Ahy_A10g048463 – Methyltransf_2 domain-containing protein(predicted), Arachis hypogaea [A0A445B5B1]

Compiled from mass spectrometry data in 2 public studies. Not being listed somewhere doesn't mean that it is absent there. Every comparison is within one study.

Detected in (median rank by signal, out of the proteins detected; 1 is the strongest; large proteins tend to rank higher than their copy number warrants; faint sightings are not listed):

- seed — rank 1700 of 3100 (1 study)
- gynophore — rank 2400 of 5700 (1 study)

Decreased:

- gynophores (pegs) of field-grown peanut cultivar Huayu 25; underground pegs (5 days in soil) vs aerial pegs: 1.6x (n=3)